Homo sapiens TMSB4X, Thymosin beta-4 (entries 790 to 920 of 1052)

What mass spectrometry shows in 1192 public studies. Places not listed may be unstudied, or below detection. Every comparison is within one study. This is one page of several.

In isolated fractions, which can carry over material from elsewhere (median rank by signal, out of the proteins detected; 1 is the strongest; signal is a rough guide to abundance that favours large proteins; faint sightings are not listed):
white matter, extracellular vesicles  no. 600 of 3500 (1 study)
cerebrospinal fluid, extracellular vesicles  no. 370 of 1300 (1 study)
C91/PL cells, virions (Homo sapiens with Human T-lymphotropic virus 1)  no. 490 of 2100 (1 study)
HAP1 cells, mitochondria  no. 570 of 2700 (1 study)
retina, RIPA buffer extract  no. 740 of 4600 (1 study)
breast adipose tissue, extracellular vesicles  no. 550 of 2300 (1 study)
skin, cellular extract  no. 440 of 1500 (1 study)
seminal plasma, extracellular vesicles  no. 560 of 2200 (1 study)
PC-3 cells, membranes  no. 1300 of 4600 (1 study)
MDA-MB-231 cells, nucleus  no. 1300 of 4600 (1 study)
LAPC-4 cells, extracellular vesicles  no. 1700 of 5600 (1 study)

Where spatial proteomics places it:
cytosol  U2OS cells, SGBS adipocytes, SGBS preadipocytes, HaCaT cells, A549 cells

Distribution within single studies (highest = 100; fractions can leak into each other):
T47D cells 100, MDA-MB-157 cells 64, MCF7 cells 61, CAL-51 cells 59, down to BT-20 cells 27
neural progenitor cells 100, cortical neurons 80, induced pluripotent stem cells 15
foreskin fibroblasts 100, embryoid bodies 54, induced pluripotent stem cells 41
induced pluripotent stem cells 100, HT-29 cells 48, RKO cells 16
foreskin fibroblasts 100, embryoid bodies 52, embryonic stem cells 36
ECRF24 cells 100, ACHN cells 53, Caki-1 cells 48, Caki-2 cells 40, down to A-498 cells 7
Mono-Mac-6 cells 100, MM1 cells 72, U-937 cells 66, OCI-AML2 cells 62, down to HEL92.1.7 cells 12
RPMI-7951 cells 100, SK-MEL-1 cells 14, A375 cells 10, G-361 cells 9, down to SK-MEL-3 cells 1
CCRF-SB cells 100, COG-LL-356h cells 55, NALM-16 cells 55, COG-LL-317 cells 54, down to NALM-6 cells 14
TT cells 100, KYSE-270 cells 90, SU.86.86 cells 60, COR-L24 cells 42
MIA PaCa-2 cells 100, Hs 766T cells 47, PL45 cells 32, AsPC-1 cells 30
embryonic stem cells 100, foreskin fibroblasts 62, 2102Ep cells 15
lateral ganglionic eminence 100, medial ganglionic eminence 76, dorsal subventricular zone 69, striatum 58, down to cerebellar white matter 17
HFE cells 100, MKN cells 69
HUVEC 100, iPSC-derived endothelial cells 24, induced pluripotent stem cells 3
Jurkat cells 100, CAL-33 cells 60, SK-N-AS cells 55, HEK293T cells 2
SNU-387 cells 100, PH5CH hepatocytes 26, HLE cells 23, SNU-182 cells 21, down to HuH-1 cells 1
MCF7 cells 100, NCI-H2030 cells 39, SK-MEL-147 cells 38, NCI-H1975 cells 37, down to Jurkat cells 28
U266 cells extracellular vesicles 100, H929 cells extracellular vesicles 94, MM.1S cells extracellular vesicles 37
colorectal cancer cell lines culture medium 100, cancer-associated fibroblasts culture medium 51, pancreatic cancer cell lines culture medium 30, lung cancer cell lines culture medium 28
HPAC cells 100, SW1990 cells 89, AsPC-1 cells 54, PANC-1 cells 47, down to Panc 10.05 cells 39
K562 cells 100, A549 cells 78, Jurkat cells 70, U2OS cells 65, down to HepG2 cells 1
PH5CM-LTb1 cells 100, PH5CH-LTm cells 99, SNU-387 cells 40, PH5CH cells 10, down to HuH-1 cells 1
NCI-H1975 cells culture medium 100, NCI-H1437 cells culture medium 71, NCI-H23 cells culture medium 47
SH-SY5Y cells 100, NLF cells 81, NBL-S cells 37
SK-OV-3 cells 100, OVSAHO cells 49, KURAMOCHI cells 43, CaOV3 cells 35, down to ES-2 cells 11
gastric tumor tissue immune cells 100, gastric tumor stroma 52, gastric tumor tissue 21
NOMO-1 cells 100, K562 cells 37, MOLM-16 cells 28
BT-549 cells 100, MDA-MB-231 cells 89, MCF10A cells 32

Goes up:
3D culture vs 2D adherent culture, control shGFP cells [human A673 Ewing sarcoma cells]: 1.6× (n=3)
TGF-β1 (2 ng/ml, days 7-13) vs untreated, both at day 13 [primary human alveolar type 2 epithelial cells cultured in decellularized human lung slices (newly synthesized proteins)]: 1.7× (n=4)
24 h after induction vs uninduced, both DMSO vehicle [chromatin fraction of human BLaER1 cells]: 4.1× (n=3)
MIS-C fully recovered vs MIS-C acute stage [blood plasma of children]: 1.7× (n=8)
activated platelet-rich plasma vs platelet-poor plasma [blood plasma fractions of elderly patients after depletion of abundant proteins]: 48× (n=32)
multiple myeloma vs healthy control [human blood serum]: 3.5× (n=5)
triple-negative breast tumor vs matched adjacent non-tumor tissue [surgically resected breast tissue from patients with triple-negative breast cancer]: 2.5× (n=9)
BT-549 triple-negative breast cancer cells vs non-tumorigenic MCF-10A cells [human BT-549 breast cancer cells vs human MCF-10A breast epithelial cells]: 3.2× (n=9)
SARS-CoV-2 infection (24 h) vs mock [human Calu-3 cells]: 2.3× (n=3)
hESC-macrophage engraftment vs no macrophages, day 3 [engineered cardiac microtissues from human embryonic stem cell-derived cardiomyocytes and fibroblasts]: 4.4× (n=7)
hESC-macrophage engraftment vs no macrophages, day 14 [engineered cardiac microtissues from human embryonic stem cell-derived cardiomyocytes and fibroblasts]: 6× (n=9)
complicated lesion vs atheromatous plaque [human carotid artery tissue]: 6.2× (n=5)
day 43 vs day 0 of differentiation [human cerebral organoids derived from stem cells]: 2.3× (n=4)
day 70 vs day 0 of differentiation [human cerebral organoids derived from stem cells]: 2.9× (n=4)
day 120 vs day 0 of differentiation [human cerebral organoids derived from stem cells]: 2.5× (n=4)
subarachnoid hemorrhage vs control [cerebrospinal fluid from human patients]: 1.5× (n=4)
interferon gamma (600 ng/ml, 48 h) vs DMSO vehicle control [colorectal cancer patient-derived organoid cells expanded in culture]: 2.8× (n=3)
embryoid body differentiation vs undifferentiated stem cells [embryoid bodies differentiated from human H9 embryonic stem cells vs human H9 embryonic stem cells]: 1.4× (n=3)
embryoid body differentiation vs undifferentiated stem cells [embryoid bodies differentiated from human HS980 embryonic stem cells vs human HS980 embryonic stem cells]: 1.5× (n=3)
Alzheimer's disease (Braak 4-6) vs non-demented controls (Braak 0-3) [frontal cortex tissue homogenates from human donors]: 1.5× (n=30)
TGFB1 (10 ng/mL, 48 h) vs untreated [human HCCLM3 hepatocellular carcinoma cells]: 3.5× (n=3)
CB039 (24 h) vs DMSO [human HCT-116 colon cancer cells]: 2.2× (n=4)
CB093 (24 h) vs DMSO [human HCT-116 colon cancer cells]: 2.1× (n=4)
CSC-enriched spheroids in serum-free 3D culture vs adherent parental cells in serum-containing medium [human HCT116 colorectal cancer cells]: 2.1× (n=3)
cycloheximide (100 µg/ml, 24 h) vs DMSO [human HEK293 cells]: 1.4× (n=3)
chronic heat stress 39 °C for 1 day vs 37 °C, Hsp90β knockout [human HEK293T cells]: 2.4× (n=3)
chronic heat stress 39 °C for 4 days vs 37 °C, Hsp90β knockout [human HEK293T cells]: 2.1× (n=3)
HNF4A SUMO consensus motif mutant (K365R, D367A) vs wild type, at day 9 [hepatic progenitor cells (day 9 of differentiation) derived from human embryonic stem cells]: 1.7× (n=4)
venetoclax-azacitidine resistant subline vs parental [human HL-60 acute myeloid leukemia cells]: 1.7× (n=4)
25 µM mitragynine (24 h) vs DMSO vehicle [human HT-29 colorectal adenocarcinoma cells]: 1.7× (n=5)
PRDX6 siRNA vs non-targeting siRNA, in senescent cells [ionizing radiation-induced senescent human hTERT RPE-1 cells]: 2× (n=8)
Ngn2-induced neurons (18 days) vs hiPSCs [human hiPSC-derived Ngn2-induced neurons vs human hiPSCs]: 2.3× (n=2)
differentiation time point 10 vs time point 1 [human iPSC-derived NGN2-induced glutamatergic neurons]: 2.3× (n=2)
day 7 of neuronal induction vs undifferentiated iPSCs [human iPSC-derived cells carrying doxycycline-inducible NGN2, cultured feeder-free]: 2.2× (n=3)
Crohn's disease vs healthy control [intestinal biopsies (ileum or colon) from newly diagnosed, treatment-naive patients and healthy controls]: 1.6× (n=67)
iPSC-derived endothelial cells (day 21) vs undifferentiated iPSCs [human iPSC-derived endothelial cells vs human induced pluripotent stem cells]: 5.1× (n=3)
100 nM PTN vs untreated [human iPSC-derived microglia-like cells]: 4.2× (n=4)
1000 nM PTN vs untreated [human iPSC-derived microglia-like cells]: 3.1× (n=4)
day 7 of neuronal differentiation vs undifferentiated iPSCs [human KOLF2.1J iPSCs differentiated into neurons in culture]: 2.1× (n=5)
day 10 of neuronal differentiation vs undifferentiated iPSCs [human KOLF2.1J iPSCs differentiated into neurons in culture]: 3.3× (n=5)
day 14 of neuronal differentiation vs undifferentiated iPSCs [human KOLF2.1J iPSCs differentiated into neurons in culture]: 3.3× (n=5)
day 21 of neuronal differentiation vs undifferentiated iPSCs [human KOLF2.1J iPSCs differentiated into neurons in culture]: 2.9× (n=5)
day 28 of neuronal differentiation vs undifferentiated iPSCs [human KOLF2.1J iPSCs differentiated into neurons in culture]: 2.3× (n=5)
day 1 vs day 0 of doxycycline-induced NGN3 differentiation [human NGN3-inducible iPSC-derived neurons (NGN3m line) differentiated in culture]: 1.9× (n=3)
day 3 vs day 0 of doxycycline-induced NGN3 differentiation [human NGN3-inducible iPSC-derived neurons (NGN3m line) differentiated in culture]: 2.6× (n=3)
day 34 vs day 22 of differentiation [kidney organoids differentiated from human induced pluripotent stem cells]: 3.5× (n=3)
severe alcohol-related hepatitis vs healthy liver [RIPA-soluble protein fraction of human liver tissue]: 2.4× (n=11)
alcohol-related cirrhosis vs healthy liver [RIPA-soluble protein fraction of human liver tissue]: 2.5× (n=11)
severe alcohol-related hepatitis vs healthy liver [RIPA-insoluble protein fraction of human liver tissue]: 2.6× (n=11)
day 15 of differentiation vs day 0, wild type [human LUHMES cells differentiated towards neurons in culture]: 14× (n=3)
TGF-β1 (10 days) vs untreated [human MCF10A cells]: 2.3× (n=2)
long-term estrogen-deprived (LTED) vs parental, both serum-starved and unstimulated [human MCF7 breast cancer cells]: 2.6× (n=3)
long-term estrogen deprivation vs parental regular medium [human MCF7 breast cancer cells]: 2.9× (n=3)
NEDD4 siRNA knockdown vs control siRNA [human MDA-MB-231 breast cancer cells]: 1.6× (n=3)
palbociclib (7 days) vs DMSO, serum-free medium for the last 24 h [human MDA-MB-231 breast cancer cells]: 1.3× (n=3)
MDA-MB-231 triple-negative breast cancer cells vs non-tumorigenic MCF-10A cells [human MDA-MB-231 breast cancer cells vs human MCF-10A breast epithelial cells]: 2.7× (n=9)
radioresistant vs parental (radiosensitive) [human MDA-MB-231 triple-negative breast cancer cells]: 2.5× (n=3)
formalin-fixed paraffin-embedded vs fresh frozen preservation [WHO grade I meningioma tumour tissue from patients]: 12× (n=8)
JPH203 plus MK-2206 vs JPH203 alone [human MIA PaCa-2 pancreatic cancer cells]: 1.4× (n=3)
MMP15 siRNA vs control siRNA [conditioned medium of human MIA PaCa-2 cells]: 2.1× (n=3)
wild-type COX4I1 cDNA vs empty vector [mitochondria isolated from COX4I1-knockout human MOLM-13 leukemia cells]: 1.3× (n=3)
differentiation time point 10 vs time point 1 [human iPSC-derived patterned motor neurons]: 2× (n=2)
DNMT3L knockout vs wild type [chromatin-enriched fraction of human H9 naive pluripotent stem cells]: 3.3× (n=3)
neural progenitor cells vs pluripotent stem cells [neural progenitor cells differentiated from human induced pluripotent stem cells vs human induced pluripotent stem cells]: 7× (n=6)
day 21 neural stem cells vs day 0 iPSCs [3D neural stem cell spheroids derived from human SBAD2 iPSCs by neural induction vs human SBAD2 induced pluripotent stem cells]: 2.1× (n=5)
day 120 vs day 40 in hSYN1::dTomato+ neurons [hSYN1::dTomato-positive cells FACS-sorted from telencephalic organoids grown from human H9 dual reporter stem cells]: 1.9× (n=3)
ALAS1 sgRNA vs scrambled sgRNA, 6 days after doxycycline [human OCI-AML3 acute myeloid leukemia cells with doxycycline-induced sgRNA expression]: 2× (n=4)
acinar cell carcinoma vs normal [formalin-fixed paraffin-embedded pancreas tissue from people]: 2× (n=9)
pancreatic ductal adenocarcinoma vs normal [formalin-fixed paraffin-embedded pancreas tissue from people]: 2× (n=9)
day 59 duct-like organoids vs day 13 pancreatic progenitors [pancreatic cells differentiated in vitro from human embryonic stem cell line HUES8]: 1.4× (n=3)
PC3 prostate cancer cells vs benign RWPE-1 cells, both in MEM [human PC3 prostate cancer cells vs human RWPE-1 benign prostate epithelial cells]: 4.5× (n=3)
48 h after enzymatic dissociation vs undissociated monolayer [human induced pluripotent stem cell-derived retinal pigment epithelium monolayers]: 1.9× (n=3)
vemurafenib-resistant vs vemurafenib-sensitive parental cells [human RKO colon carcinoma cells]: 1.8× (n=7)
differentiated vs undifferentiated, wild type [human SH-SY5Y neuroblastoma cells]: 2.2× (n=3)
FT671 vs DMSO, undifferentiated [human SH-SY5Y neuroblastoma cells]: 2.7× (n=3)
SW620 vs SW480 cells [human SW620 colorectal adenocarcinoma cells vs human SW480 colorectal adenocarcinoma cells]: 1.7× (n=3)
Sjögren's syndrome dry eye vs healthy subjects [tear fluid collected on Schirmer strips from human adults]: 2.4× (n=6)
U266 EVs vs MM.1s EVs [extracellular vesicles from human U266 multiple myeloma cells vs extracellular vesicles from human MM.1s multiple myeloma cells]: 2.6× (n=3)
CKD stage 5 vs healthy controls [urine of adult people]: 18× (n=6)
CKD stage 5 vs CKD stage 1 [urine of adult people]: 30× (n=9)
miR-141 overexpression vs scrambled control [human WPMY-1 prostate stromal cells]: 2× (n=3)

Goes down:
cisplatin vs dimethylformamide vehicle [human A549 lung carcinoma cells]: 1.6× (n=5)
adrenocortical tumour vs normal adrenal tissue [adrenal gland tissue from children]: 1.8× (n=32)
triciribine (6 h) vs DMSO (6 h) [human ALL-SIL T-cell acute lymphoblastic leukemia cells]: 1.4× (n=4)
COVID-19 pneumonia vs healthy donors [Top14 abundant-protein-depleted blood plasma from adult humans]: 8.3× (n=10)
7 days storage vs immediate processing, citrate tube [large extracellular vesicles isolated from blood plasma of healthy adults]: 2.7× (n=3)
PCM554 vs control [human colon cancer epithelial cells in culture]: 1.7× (n=3)
P2 + P5 peptides vs untreated [secreted proteins in serum-free culture supernatant of primary human dermal fibroblasts]: 3× (n=3)
14 days of differentiation (PBS) vs undifferentiated [human neural stem cells differentiated in culture for 14 days vs human neural stem cells in culture]: 2.4× (n=3)
rosiglitazone vs solvent control [adipocytes differentiated in culture from stromal vascular fraction cells of human subcutaneous adipose tissue]: 6.5× (n=7)